Mus musculus Ccn3 CCN family member 3 [Q64299]

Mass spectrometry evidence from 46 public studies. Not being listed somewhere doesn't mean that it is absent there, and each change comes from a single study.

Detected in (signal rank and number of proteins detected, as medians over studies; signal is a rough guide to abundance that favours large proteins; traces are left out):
- cerebrospinal fluid: #100 of 1100 (7 studies, 78 to 240)
- thoracic aorta: #690 of 7900 (1 study)
- lung tumor: #1100 of 4400 (1 study)
- aortic root: #1100 of 2400 (1 study)
- urine: #1200 of 2000 (1 study)
- skin fibroblasts: #2000 of 5400 (1 study)
- intestinal epithelial cells: #2400 of 7300 (1 study)
- superior mesenteric artery: #1500 of 2400 (1 study)
- lymph node fibroblastic reticular cells: #1600 of 2800 (1 study)
- colon epithelium (Mus musculus with Citrobacter rodentium): #2600 of 6300 (1 study)
- calvarial osteoblasts: #2400 of 4800 (1 study)
- colon epithelial cells: #2900 of 6800 (3 studies, 2800 to 3100)
- colon: #2800 of 6100 (4 studies, 2200 to 5900)
- cerebral cortex: #3700 of 7000 (3 studies, 2800 to 5200)
- intestinal crypts: #2800 of 4100 (1 study)
- brain: #4100 of 6600 (3 studies, 2500 to 4300)
- prefrontal cortex: #4000 of 6200 (1 study)
- cytotoxic T cells: #4200 of 6600 (1 study)
- primary neurons: #6400 of 9200 (1 study)

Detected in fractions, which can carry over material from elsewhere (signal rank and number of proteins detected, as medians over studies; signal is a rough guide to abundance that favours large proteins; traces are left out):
- fibroblasts, culture medium: #320 of 1900 (2 studies, 240 to 400)
- brain endothelial cells, culture medium: #390 of 2000 (1 study)
- 9091 pancreatic cancer cells, culture medium: #540 of 2700 (1 study)
- SCLC cells, extracellular vesicles: #640 of 2300 (1 study)

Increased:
- day 15 vs day 13 [amniotic fluid of mouse fetuses]: 6-fold (n=3)
- day 17 vs day 11 [amniotic fluid of mouse fetuses]: quantified only in day 17 (n=3)
- angiotensin II infusion vs saline [aorta segments of adult male Ldlr-/- mice]: 1.9-fold (n=48)
- angiotensin II infusion vs no angiotensin II, in control mice [whole aorta of Srf-floxed mice treated with tamoxifen]: 1.6-fold (n=6)
- Elp3 knockout vs control, both with 50 nM rapamycin [mouse EPP2 pancreatic cancer cells with doxycycline-induced Cas9]: 2.2-fold (n=5)
- Fbn1 G234D/G234D homozygous mutant vs wild type [secretome of cultured mouse dermal fibroblasts]: 3-fold (n=3)
- Stard7 intestinal epithelial knockout vs Stard7 floxed control, in Apc+/Min mice [intestinal crypts from 100-day-old Apc+/Min mice]: 2.4-fold (n=5)
- cisplatin-treated alveolar lesions vs vehicle-treated central lesions [microdissected small cell lung cancer tumor areas from formalin-fixed lungs of RPF genetically engineered mice]: 3.2-fold (n=3)
- proximal tubule megalin deletion vs Cre-negative control, before cardiac arrest and CPR [24 h urine collections from adult LRP2(fl/fl);apoE-Cre mice]: 12-fold (n=2)

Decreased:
- trametinib plus nintedanib (3 days) vs untreated [secreted proteins in concentrated culture supernatant of mouse 9091 pancreatic cancer cells]: 3.8-fold (n=3)
- 4 weeks vs 1 week of age [brain of C57BL/6J mice]: 2-fold (n=9)
- 18 months vs 3 months of age, A30P transgenic [cerebrospinal fluid of mice]: 1.6-fold (n=6)
- CMTR1 conditional knockout (Emx1-Cre) vs wild type [hippocampus of 10-week-old male mice]: 1.4-fold (n=4)

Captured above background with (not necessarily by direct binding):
- LysoTag lysosome IP vs mock IP, wild-type VPS35 [anti-HA pull-downs from immortalized mouse embryonic fibroblasts]: 8.2-fold (n=6)